# Short-chain fatty acids in stool of germ-free mice, day 10

Stool was collected from germ-free mice that were not colonized with bacteria, 10 days into a study of bacterial products linked to reduced colon tumour formation. Short-chain fatty acids were measured by gas chromatography–mass spectrometry. In conventional animals, gut bacteria produce most of these acids by fermenting dietary fibre and protein.

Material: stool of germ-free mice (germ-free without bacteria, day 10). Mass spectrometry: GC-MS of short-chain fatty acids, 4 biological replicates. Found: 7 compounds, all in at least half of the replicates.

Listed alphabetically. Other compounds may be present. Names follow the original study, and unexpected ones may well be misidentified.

- Acetic acid
- Butyric acid or Isovaleric acid
- Caproic acid
- Heptanoic acid
- Isobutyric acid
- Propionic acid
- Valeric acid

The panel covers straight-chain acids from acetic to heptanoic acid and the branched isobutyric acid. One peak was not resolved between butyric and isovaleric acid. Because these mice lack gut microbes, any acids detected likely come from the diet or the host, not from bacterial fermentation.